Wdr89 (WD repeat-containing protein 89), Mus musculus

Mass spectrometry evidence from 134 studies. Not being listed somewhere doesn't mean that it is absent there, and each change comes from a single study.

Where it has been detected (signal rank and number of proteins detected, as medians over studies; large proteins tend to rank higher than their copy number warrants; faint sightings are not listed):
  spleen T cells: rank 1400 of 3300 (1 study)
  CD8+ T cells: rank 2500 of 6800 (10 studies, middle half 2400 to 2800)
  naive CD8+ T cells: rank 2300 of 4700 (2 studies, 1800 to 2700)
  bone marrow inflammatory monocytes: rank 2800 of 6700 (1 study)
  natural killer cells: rank 2300 of 4600 (2 studies, 1600 to 3100)
  bEnd.3 cells: rank 2600 of 5600 (1 study)
  pancreatic cancer organoids: rank 2500 of 5100 (1 study)
  mIMCD-3 cells: rank 2500 of 5100 (2 studies, 2400 to 2700)
  Th2 cells: rank 3100 of 7200 (2 studies, 2200 to 3900)
  immortalized bone marrow-derived macrophages: rank 2600 of 5100 (1 study)
  N9 microglia: rank 3000 of 6300 (1 study)
  neuroblastoma tumor: rank 3500 of 8200 (2 studies, 3000 to 3900)
  LLC cells: rank 2800 of 5500 (1 study)
  Neuro-2a cells: rank 3200 of 6900 (3 studies, 2100 to 4200)
  spermatogonia: rank 3300 of 7300 (1 study)
  activated splenocytes: rank 2800 of 5000 (1 study)
  embryonic stem cells: rank 2900 of 5300 (16 studies, middle half 2200 to 3200)
  gastruloids: rank 2900 of 5000 (1 study)
  blood progenitor cells: rank 3700 of 8300 (1 study)
  cytotoxic T cells: rank 3300 of 6600 (5 studies, 3200 to 3700)
  CD4+ T cells: rank 3500 of 7100 (6 studies, 3000 to 4900)
  marginal zone B cells: rank 2900 of 4900 (1 study)
  splenic marginal zone B cells: rank 2900 of 4900 (1 study)
  spleen B cells: rank 3300 of 5900 (2 studies, 3000 to 3500)
  naive CD4+ T cells: rank 2800 of 4500 (1 study)
  spinal cord stem cell cultures: rank 3000 of 4900 (1 study)
  spermatocytes: rank 3600 of 7000 (1 study)
  NIH-3T3 cells: rank 3600 of 6800 (1 study)
  B cells: rank 3500 of 6000 (1 study)
  embryonic fibroblasts: rank 3800 of 7300 (4 studies, 2800 to 6100)
  small cell lung cancer cells: rank 3400 of 5700 (1 study)
  T cells: rank 3700 of 6800 (2 studies, 3700 to 3800)
  lung adenocarcinoma cells: rank 3400 of 5500 (1 study)
  activated B cells: rank 4000 of 7800 (2 studies, 3800 to 4300)
  hepatoma cells: rank 4200 of 8600 (1 study)
  pluripotent stem cells: rank 3800 of 7000 (1 study)
  retinal progenitor cells: rank 3200 of 4700 (1 study)
  posterior presomitic mesoderm: rank 4100 of 7400 (1 study)
  spinal cord neural stem cells: rank 3500 of 5400 (1 study)
  somites: rank 4100 of 7500 (1 study)
  retina: rank 4000 of 6900 (2 studies, 3400 to 4700)
  CGR8 cells: rank 3800 of 6000 (1 study)
  neural retina: rank 3900 of 6200 (2 studies, 3500 to 4300)
  anterior presomitic mesoderm: rank 4300 of 7500 (1 study)
  lymph node T cells: rank 4200 of 7000 (1 study)
  Th17 cells: rank 3900 of 6000 (1 study)
  BV-2 cells: rank 4000 of 6200 (3 studies, 2300 to 4100)
  ovary: rank 4500 of 7900 (1 study)
  liver: rank 4300 of 7200 (14 studies, middle half 2900 to 5300)
  B16-F10 cells: rank 4400 of 7400 (1 study)
  IMG microglial cells: rank 4600 of 7700 (2 studies, 4200 to 4900)
  microglia: rank 4300 of 7000 (5 studies, 3500 to 5100)
  thymus: rank 4600 of 7900 (2 studies, 4300 to 4900)
  NSC-34 cells: rank 4100 of 6300 (1 study)
  embryo head: rank 4500 of 7400 (1 study)
  tenocytes: rank 4200 of 6200 (1 study)
  podocytes: rank 4600 of 7400 (1 study)
  femur: rank 4200 of 6200 (1 study)
  MutuDC cells: rank 4300 of 6400 (1 study)
  splenic red pulp macrophages: rank 4300 of 6400 (1 study)
  glomerulus: rank 4400 of 6300 (1 study)
  C2C12 cells: rank 4700 of 7200 (1 study)
  hematopoietic progenitor cells: rank 4600 of 6600 (1 study)
  ML-1 cells: rank 4800 of 7000 (1 study)
  testis: rank 5700 of 9600 (2 studies, 4700 to 6800)
  glomeruli: rank 6600 of 9700 (1 study)

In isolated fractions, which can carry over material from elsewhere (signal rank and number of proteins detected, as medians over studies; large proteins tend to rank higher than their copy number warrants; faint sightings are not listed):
  embryonic stem cells, nuclear extract: rank 800 of 3800 (1 study)
  embryonic stem cells, chromatin: rank 1100 of 6100 (2 studies, 650 to 1500)
  C2C12 cells, nucleus: rank 1600 of 5800 (1 study)
  embryonic stem cells, nucleus: rank 1900 of 6700 (1 study)

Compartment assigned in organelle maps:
  nucleus, non-chromatin: E14TG2a cells
  nucleus: liver

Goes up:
  48 h vs 0 h — mouse embryonic stem cell-derived gastruloids — 1.6-fold (n=3)
  NPLC0393 vs no NPLC0393, both with CCl4 — liver of male C57BL/6 mice — 2.2-fold (n=3)
  liver-specific Lonp1 knockout vs wild type — liver of mice — 1.8-fold (n=3)
  Ndufs4 knockout vs non-targeting control — allograft tumors of mouse melanoma cells grown in C57BL/6 mice — 1.3-fold (n=4)

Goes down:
  CD3/CD28 stimulation for 48 h vs not stimulated, Foxk1 knockout — CD8+ T cells from wild-type mice — 1.7-fold (n=4)
  LPS (12 h) vs untreated — immortalised bone marrow-derived macrophages (iBMDM) from mice, control sgRNA — 1.6-fold (n=4)
  ethanol vs untreated, in wild-type cells — mouse kidney medullary (KM) cells — 2.2-fold (n=3)
  CCl4 vs olive oil control — liver of male C57BL/6 mice — 3.3-fold (n=3)
  advanced NASH (fibrotic) vs normal — liver of mice — 1.7-fold (n=8)
  bleomycin (21 days) vs PBS, in wild type — lung of adult C57BL/6J mice — 1.4-fold (n=3)
  IgE and IL-4 vs untreated — cultured primary mouse mast cells — quantified only in untreated (n=4)
  ERK inhibitor (24 h) vs DMSO — primary myoblasts isolated from mouse gastrocnemius muscle and expanded in culture — quantified only in DMSO control (n=3)

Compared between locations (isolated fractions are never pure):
  nucleus vs cytosol — mouse neural stem cells — 1.7-fold lower (n=4)

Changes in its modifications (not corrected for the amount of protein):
  S18 phosphorylation (Q9D0R9): long-acting glucagon analogue vs vehicle, chow diet — liver of mice — 2.9-fold higher (n=4)
  S18 phosphorylation (Q9D0R9): long-acting glucagon analogue vs vehicle, wild type on high-fat diet — liver of mice — 2.3-fold higher (n=4)
  S376 phosphorylation (Q9D0R9): Ybx1 shRNA knockdown vs non-targeting shRNA — mouse Ba/F3 pro-B cells expressing JAK2 V617F — 2-fold lower (n=4)